Homo sapiens E2F4 Transcription factor E2F4 [Q16254]

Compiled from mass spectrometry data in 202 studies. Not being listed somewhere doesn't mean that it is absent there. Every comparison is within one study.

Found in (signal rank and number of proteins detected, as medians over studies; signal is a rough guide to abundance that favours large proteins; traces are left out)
• 2-cell embryo — no. 2000 of 6100 (1 study)
• lentoid bodies — no. 2400 of 8700 (1 study)
• RC-K8 cells — no. 2500 of 7800 (1 study)
• K029A cells — no. 2300 of 6300 (1 study)
• germinal vesicle oocytes — no. 2300 of 6000 (1 study)
• cancer cell lines — no. 2600 of 7300 (1 study)
• melanoma cells — no. 2600 of 7400 (1 study)
• mesangial cells — no. 2600 of 6800 (1 study)
• lymphoma cell lines — no. 3100 of 9100 (1 study)
• K562 cells — no. 3100 of 7100 (9 studies, middle half 1600 to 4500)
• BeWo b30 cells — no. 2100 of 3400 (1 study)
• aortic smooth muscle cells — no. 2800 of 5300 (1 study)
• A375 cells — no. 3300 of 7400 (6 studies, 820 to 4800)
• HT-1080 cells — no. 3600 of 8500 (2 studies, 3500 to 3600)
• VL-17A cells — no. 3000 of 6100 (1 study)
• OCI-Ly1 cells — no. 3500 of 7900 (1 study)
• iPSC-derived dopaminergic neurons — no. 3700 of 8800 (1 study)
• THP-1 cells — no. 3100 of 5900 (4 studies, 2700 to 3700)
• HL-60 cells — no. 3000 of 5600 (2 studies, 2200 to 3800)
• A2780 cells — no. 3500 of 7600 (2 studies)
• T-ALL cells — no. 3500 of 7500 (1 study)
• colon organoids — no. 3400 of 6800 (1 study)
• blastocyst — no. 3100 of 5800 (1 study)
• 1BR3-hTERT cells — no. 3600 of 7400 (1 study)
• MM.1S cells — no. 3500 of 7000 (3 studies, 3500 to 4400)
• vertebra — no. 3200 of 5700 (1 study)
• HMy2.C1R cells — no. 3800 of 7700 (1 study)
• iPSC-derived microglia — no. 3500 of 6500 (1 study)
• stem cell-derived islets — no. 3000 of 4700 (1 study)
• umbilical vein endothelial cells — no. 3500 of 6500 (1 study)
• Huh7 cells — no. 4600 of 11000 (1 study)
• hTERT RPE-1 cells — no. 3700 of 7100 (1 study)
• HFFF2 cells — no. 3600 of 6700 (1 study)
• 1321N1 cells — no. 4700 of 11000 (1 study)
• JJN-3 cells — no. 4200 of 8400 (1 study)
• HCT116 cells — no. 3900 of 7400 (11 studies, middle half 3400 to 4300)
• kidney tubular epithelial cells — no. 4400 of 9200 (1 study)
• MCF7 and T47D cells — no. 4000 of 7400 (1 study)
• colorectal cancer organoids — no. 3700 of 6200 (1 study)
• MD55A3 cells — no. 4100 of 7700 (1 study)
• tumor — no. 3700 of 6200 (1 study)
• SUM159PT cells — no. 3900 of 6800 (2 studies, 2800 to 5000)
• mobilized peripheral blood CD34+ cells — no. 4300 of 8300 (1 study)
• THP-1 macrophages — no. 3500 of 5500 (2 studies, 3500 to 3600)
• CD34+ hematopoietic stem/progenitor cells — no. 4000 of 7000 (1 study)
• PSN1 cells — no. 4500 of 8900 (1 study)
• SW620 cells — no. 3900 of 6800 (3 studies, 3100 to 4100)
• MCF-7 cells — no. 4000 of 7000 (8 studies, middle half 3300 to 4600)
• peripheral blood mononuclear cells — no. 3800 of 6300 (1 study)
• leukemic stem/progenitor cells — no. 4200 of 7800 (1 study)
• Panc 10.05 cells — no. 3600 of 5500 (1 study)
• AML cells — no. 3700 of 5700 (1 study)
• EBC-1 cells — no. 4100 of 7100 (1 study)
• SK-MEL-147 cells — no. 4400 of 8000 (1 study)
• LS1034 cells — no. 4400 of 7900 (1 study)
• foreskin fibroblasts — no. 4200 of 7200 (1 study)
• cultured cancer cells — no. 4500 of 8300 (1 study)
• aortic endothelial cells — no. 4600 of 8600 (1 study)
• KBM-7 cells — no. 4300 of 7500 (1 study)
• MOLT-4 cells — no. 3800 of 5600 (2 studies, 3300 to 4200)
• embryoid bodies — no. 4300 of 7200 (1 study)
• HEK293 cells — no. 4300 of 7200 (8 studies, middle half 3600 to 4800)
• A375R cells — no. 3800 of 5600 (1 study)
• HFFF-TERT fibroblasts — no. 4200 of 6900 (2 studies, 3200 to 5300)
• head and neck squamous cell carcinoma tumor — no. 4900 of 9200 (1 study)
• brain microvascular endothelial cells — no. 4000 of 5900 (2 studies, 2700 to 5200)
• SEM cells — no. 4600 of 8100 (1 study)
• SH-SY5Y cells — no. 4900 of 8900 (4 studies, 4200 to 5500)
• OPM-2 cells — no. 4600 of 8100 (1 study)
• A431 cells — no. 4600 of 8000 (2 studies, 4100 to 5200)
• U2OS cells — no. 4600 of 7800 (6 studies, 3300 to 6600)
• HEK293T cells — no. 4800 of 8500 (7 studies, 1600 to 5800)
• HT-29 cells — no. 5000 of 9100 (3 studies, 3300 to 5600)
• A549 cells — no. 4700 of 8000 (5 studies, 2900 to 5700)
• Flp-In T-REx 293 cells — no. 4800 of 8300 (1 study)
• embryonic stem cells — no. 5000 of 9000 (3 studies, 4600 to 6600)
• MV4-11 cells — no. 4900 of 8400 (2 studies, 4200 to 5500)
• SW480 cells — no. 4800 of 8200 (4 studies, 4500 to 6100)
• Flp-In 293 cells — no. 4600 of 7700 (1 study)
• NCI-H2030 cells — no. 4700 of 7900 (1 study)
• ARPE-19 cells — no. 4900 of 8300 (1 study)
• MIA PaCa-2 cells — no. 4600 of 7300 (2 studies, 3600 to 5500)
• bone marrow plasma cells — no. 4100 of 5900 (1 study)
• pancreatic cancer cells — no. 4500 of 7000 (2 studies, 4100 to 4900)
• HFFF2 cells (Homo sapiens with Human betaherpesvirus 5) — no. 4400 of 6800 (1 study)
• HFFF-TERT fibroblasts (Homo sapiens with Vaccinia virus) — no. 4500 of 6900 (2 studies, 3400 to 5500)
• brain endothelial cells — no. 5000 of 8500 (1 study)
• Jurkat cells — no. 4700 of 7600 (6 studies, 3300 to 5600)
• mesenchymal stem cells — no. 4600 of 7200 (2 studies, 4300 to 4900)
• pancreatic neuroendocrine neoplasm — no. 4500 of 7000 (1 study)
• HUVEC — no. 5200 of 8900 (2 studies, 4800 to 5500)
• HAP1 cells — no. 4800 of 7600 (3 studies, 4400 to 5000)
• induced neurons — no. 4900 of 7800 (2 studies, 3900 to 5800)
• RKO cells — no. 4700 of 7300 (3 studies, 3300 to 4900)
• HaCaT cells (Homo sapiens with Human alphaherpesvirus 1) — no. 4500 of 6600 (1 study)
• KM12SM cells — no. 4500 of 6700 (1 study)
• hESC-derived organoids — no. 4700 of 7200 (1 study)
• valve interstitial cells — no. 4800 of 7600 (1 study)
• SW1990 cells — no. 4700 of 7000 (1 study)
• U1 cells (Homo sapiens with Human immunodeficiency virus 1) — no. 4500 of 6400 (1 study)
• trophectoderm-like cells — no. 5200 of 8600 (1 study)
• HFFF-TERT fibroblasts (Homo sapiens with human cytomegalovirus) — no. 4800 of 7300 (1 study)
• cardiac endothelial cells — no. 5200 of 8400 (1 study)
• induced pluripotent stem cells — no. 5100 of 8000 (4 studies, 4000 to 6300)
• SW1463 cells — no. 5300 of 8600 (1 study)
• ovarian tumor — no. 5400 of 8900 (1 study)
• KM12C cells — no. 4700 of 6800 (1 study)
• HepG2 cells — no. 5200 of 8200 (3 studies, 2700 to 6300)
• liver endothelial cells — no. 5300 of 8400 (1 study)
• fibroblasts — no. 5000 of 7600 (1 study)
• kidney endothelial cells — no. 5300 of 8500 (1 study)
• blood outgrowth endothelial cells — no. 5300 of 8300 (1 study)
• IMR-90 cells — no. 5500 of 8800 (1 study)
• lung endothelial cells — no. 5400 of 8500 (1 study)
• mammary xenograft tumor (Homo sapiens with Mus musculus) — no. 5400 of 8300 (1 study)
• neural stem cells — no. 5400 of 8400 (2 studies, 4700 to 6200)
• DLD-1 cells — no. 5700 of 9300 (2 studies, 5600 to 5900)
• MEG-01 cells — no. 5100 of 7400 (1 study)
• SU.86.86 cells — no. 5300 of 7900 (1 study)
• KYSE-270 cells — no. 5400 of 8300 (1 study)
• NCI-H1975 cells — no. 5300 of 7900 (1 study)
• LP-1 cells — no. 5400 of 8100 (1 study)
• iPSC-derived cardiomyocytes — no. 6300 of 11000 (1 study)
• cholangiocytes — no. 5200 of 7500 (1 study)
• endothelial colony forming cells — no. 5500 of 8300 (1 study)
• MDA-MB-468 cells — no. 6400 of 11000 (1 study)
• MDA-MB-231 cells — no. 6000 of 9500 (2 studies, 5800 to 6200)
• SK-MEL-28 cells — no. 6400 of 11000 (1 study)
• HaCaT cells — no. 5600 of 8400 (3 studies, 4200 to 5700)
• BT-20 cells — no. 5600 of 8100 (1 study)
• HEK293 Flp-In cells — no. 5700 of 8400 (1 study)
• LNCaP cells — no. 5900 of 8800 (1 study)
• T-REx-293 cells — no. 6000 of 8900 (1 study)
• colorectal tumor — no. 6400 of 10000 (1 study)
• LS180 cells — no. 7000 of 11000 (1 study)
• prostate cancer cells — no. 6600 of 9600 (1 study)
• NCI-H660 cells — no. 6600 of 9500 (1 study)

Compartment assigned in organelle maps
• nucleus — U2OS cells

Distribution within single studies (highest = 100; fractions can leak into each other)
• haematopoietic and lymphoid cancer cell lines 100, large intestine cancer cell lines 89, pleura cancer cell lines 80, soft tissue cancer cell lines 71, down to biliary tract cancer cell lines 46
• HCC1937 cells 100, MDA-MB-468 cells 66, SUM185PE cells 59, BT-549 cells 47, down to HCC2157 cells 34
• RKO cells 100, induced pluripotent stem cells 53, HT-29 cells 45

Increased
• EBV infection (2 days) vs uninfected, in primary B cells isolated from human peripheral blood and cultured: 1.5-fold (n=3)
• EBV infection (4 days) vs uninfected, in primary B cells isolated from human peripheral blood and cultured: 1.6-fold (n=3)
• EBV infection (7 days) vs uninfected, in primary B cells isolated from human peripheral blood and cultured: 1.5-fold (n=3)
• 14 days on 2D polystyrene vs day 0, in CD34-positive hematopoietic stem cells from mobilized peripheral blood of healthy donors, expanded in vitro: 1.5-fold (n=4)
• chronic BRAF-inhibitor resistant vs parental, both DMSO-treated, in human K029A melanoma cells: 3.9-fold (n=3)
• differentiation day 2 (48 h) vs proliferating myoblasts (day -1), in immortalized human KM155C25 skeletal muscle satellite cells: 1.3-fold (n=3)
• tamoxifen-resistant (TAMR) vs parental, both serum-starved and unstimulated, in human MCF7 breast cancer cells: 1.7-fold (n=3)
• SW620 vs SW480 cells, in human SW620 colorectal adenocarcinoma cells vs human SW480 colorectal adenocarcinoma cells: 1.5-fold (n=3)
• Nutlin-3a (24 h) vs DMSO, in parental cells, in human U2OS osteosarcoma cells: 1.8-fold (n=10)
• Nutlin-3a (24 h) vs DMSO, in RFX7 knock-out cells, in human U2OS osteosarcoma cells: 1.9-fold (n=10)

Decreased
• triple-negative breast tumor vs matched adjacent non-tumor tissue, in surgically resected breast tissue from patients with triple-negative breast cancer: 1.9-fold (n=9)
• tazemetostat vs DMSO, wild-type HIV-1 infection, in human CD4+ T cells infected in vitro with wild-type HIV-1: 1.6-fold (n=6)
• covalent PIN1 inhibitor CL41 vs DMSO, in cultured human cells: 1.7-fold (n=2)
• covalent PIN1 inhibitor CL71 vs DMSO, in cultured human cells: 1.5-fold (n=2)
• embryoid body differentiation vs undifferentiated stem cells, in embryoid bodies differentiated from human HS980 embryonic stem cells vs human HS980 embryonic stem cells: 1.4-fold (n=3)
• auxin-induced UPF1 depletion (24 h) vs DMSO, in human HCT116 cells with auxin-inducible degron-tagged UPF1: 1.6-fold (n=4)
• BI03058451 (1 µM, 24 h) vs DMSO, in human HEK293 cells: 1.5-fold (n=3)
• cycloheximide (100 µg/ml, 24 h) vs DMSO, in human HEK293 cells: 1.4-fold (n=3)
• CC-885 (1 µM, 24 h) vs DMSO, in human HEK293 cells: 1.4-fold (n=3)
• chronic heat stress 39 °C for 1 day vs 37 °C, Hsp90β knockout, in human HEK293T cells: 1.6-fold (n=3)
• DMAC1 knockout vs wild type, in human HEK293T cells: quantified only in wild type (n=3)
• NDUFAF1 knockout vs wild type, in human HEK293T cells: 2.1-fold (n=3)
• NDUFB3 knockout vs wild type, in human HEK293T cells: 1.9-fold (n=3)
• NDUFB10 knockout vs wild type, in human HEK293T cells: 1.7-fold (n=3)
• acetaminophen vs DMSO vehicle, in human HepG2 hepatoma cells: 1.6-fold (n=3)
• vaccinia virus 12 h vs 18 h mock, in human HFFF-TERT fibroblasts: 1.4-fold (n=3)
• venetoclax-azacitidine resistant subline vs parental, in human HL-60 acute myeloid leukemia cells: 1.9-fold (n=4)
• PSTK knockout vs wild type, both treated with BSO, in human HT-1080 cells: 1.6-fold (n=5)
• ATG12 knockout vs wild type, in day-12 induced neurons derived from human H9 embryonic stem cells: 1.3-fold (n=3)
• day 7 of neuronal induction vs undifferentiated iPSCs, in human iPSC-derived cells carrying doxycycline-inducible NGN2, cultured feeder-free: 2.5-fold (n=3)
• day 14 of neuronal induction vs undifferentiated iPSCs, in human iPSC-derived cells carrying doxycycline-inducible NGN2, cultured feeder-free: 2.2-fold (n=3)
• day 1 vs day 0 of doxycycline-induced NGN3 differentiation, in human NGN3-inducible iPSC-derived neurons (NGN3m line) differentiated in culture: 1.8-fold (n=3)
• day 5 vs day 0 of doxycycline-induced NGN3 differentiation, in human NGN3-inducible iPSC-derived neurons (NGN3m line) differentiated in culture: 2.2-fold (n=3)
• day 7 of differentiation vs day 0 iPSCs, in human Ff-I01 iPSCs differentiated into hepatocyte-like cells in 2D culture: 1.4-fold (n=3)
• day 9 of differentiation vs day 0 iPSCs, in human Ff-I01 iPSCs differentiated into hepatocyte-like cells in 2D culture: 1.5-fold (n=3)
• day 11 of differentiation vs day 0 iPSCs, in human Ff-I01 iPSCs differentiated into hepatocyte-like cells in 2D culture: 1.4-fold (n=3)
• day 13 of differentiation vs day 0 iPSCs, in human Ff-I01 iPSCs differentiated into hepatocyte-like cells in 2D culture: 1.7-fold (n=3); this study has 2 more such comparisons
• co-culture with neural progenitor cells vs spheroids alone, in human MCF-7 breast cancer cells FACS-sorted from 3D spheroids: 1.4-fold (n=4)
• palbociclib (7 days) vs DMSO, in serum-containing medium, in human MDA-MB-231 breast cancer cells: 1.5-fold (n=2)
• palbociclib (7 days) vs DMSO, serum-free medium for the last 24 h, in human MDA-MB-231 breast cancer cells: 1.3-fold (n=3)
• 5 uM brequinar (24 h) vs DMSO, in human PaTu-8902 pancreatic cancer cells: 1.5-fold (n=3)
• 5 uM brequinar (24 h) vs DMSO, in human PaTu-8988T pancreatic cancer cells: 1.7-fold (n=3)
• compound T (48 h) vs DMSO, in human PC3 cells: 1.6-fold (n=3)
• day 18 vs day 0 of neuronal induction, 2D culture, in human ReNcell neural stem cells differentiated into neurons: 1.3-fold (n=2)
• palbociclib 6 days vs 2 days, in human RPE1 cells arrested in G1 with palbociclib: 1.7-fold (n=3)
• palbociclib alone (enlarged) vs palbociclib plus Torin1 for 6 days, in human RPE1 cells arrested in G1 with palbociclib: 1.6-fold (n=3)
• enlarged cells vs contact-inhibited cells, both in palbociclib for 6 days, in human RPE1 cells arrested in G1 with palbociclib: 1.4-fold (n=3)
• FT671 vs DMSO, undifferentiated, in human SH-SY5Y neuroblastoma cells: 1.9-fold (n=3)
• MVA infection (12 h) vs mock-infected (12 h), in PMA-differentiated human THP-1 macrophages: 1.4-fold (n=2)
• MVA infection with cytosine arabinoside (12 h) vs mock-infected (12 h), in PMA-differentiated human THP-1 macrophages: 1.4-fold (n=2)
• DON plus prostratin vs untreated, in human U1 promonocytic cells latently infected with HIV-1: 1.3-fold (n=3)
• temozolomide for 6 days vs untreated, in human U251 glioblastoma cells under continuous temozolomide treatment: 1.7-fold (n=5)
• DON plus prostratin vs untreated, in human U937 promonocytic cells: 1.4-fold (n=3)
• aging vs control, in human WI-38 fibroblast cells: 1.6-fold

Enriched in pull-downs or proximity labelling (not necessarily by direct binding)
• p62 pull-down vs IgG control, untreated cells, in anti-p62 immunoprecipitates from human A549 cells vs IgG control immunoprecipitates from human A549 cells: quantified only in p62 IP untreated (n=4)
• IQGAP3 promoter region 1 DNA pull-down vs control pull-down, in biotinylated DNA pull-downs from nuclear extracts of human glioblastoma stem cells: quantified only in promoter region 1 (n=2)
• IQGAP3 promoter region 2 DNA pull-down vs control pull-down, in biotinylated DNA pull-downs from nuclear extracts of human glioblastoma stem cells: quantified only in promoter region 2 (n=2)
• anti-IGF2BP3 pull-down vs control IgG, DMSO vehicle, in anti-IGF2BP3 or control IgG immunoprecipitates from human HCT116 cells: quantified only in IGF2BP3 DMSO (n=3)
• anti-IGF2BP3 pull-down vs control IgG, tunicamycin, in anti-IGF2BP3 or control IgG immunoprecipitates from human HCT116 cells: quantified only in IGF2BP3 tunicamycin (n=3)
• anti-IGF2BP3 pull-down with RNase wash vs control IgG, DMSO vehicle, in anti-IGF2BP3 or control IgG immunoprecipitates from human HCT116 cells: quantified only in IGF2BP3 DMSO RNase (n=3)
• GFP-TRIB3 C-terminal deletion pull-down vs GFP alone, in anti-GFP pull-downs from human HEK293T cells transiently expressing GFP-fusion proteins: quantified only in TRIB3 dC (n=3)
• Rb IP vs IgG IP, in abemaciclib-treated cells, in nuclear anti-Rb immunoprecipitates from human MCF7 cells vs nuclear anti-IgG immunoprecipitates from human MCF7 cells: quantified only in Rb IP (n=3)

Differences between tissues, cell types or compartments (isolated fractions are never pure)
• nucleus vs whole cell input, in human neural stem cells: 1.7-fold higher (n=4)
• nucleus vs cytosol, in human neural stem cells: 1.6-fold higher (n=4)
• RKO cells vs iPSCs, in Homo sapiens: 1.9-fold higher (n=3)

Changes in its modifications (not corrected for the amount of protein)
• K96 acetylation (Q16254): MS-275 (3 µM, 24 h) vs untreated, in human HAP1 cells: 1.5-fold lower (n=3)
• S218 phosphorylation (Q16254): 10% serum (10 min) vs untreated, in human BT-474 cells: 1.7-fold higher (n=4)
• S218 phosphorylation (Q16254): 10% serum (10 min) vs untreated, in human cardiac myocytes (HCM) in culture: 1.7-fold higher (n=4)
• S218 phosphorylation (Q16254): 10% serum (10 min) vs untreated, in human DLD-1 cells: 2.8-fold higher (n=4)
• S218 phosphorylation (Q16254): 10% serum (10 min) vs untreated, in human HaCaT cells: 23-fold higher (n=4)
• S218 phosphorylation (Q16254): 10% serum (10 min) vs untreated, in human HepG2 cells: 1.7-fold higher (n=4)
• S240 phosphorylation (Q16254): 10% serum (10 min) vs untreated, in human ML-1 cells: 1.6-fold lower (n=4)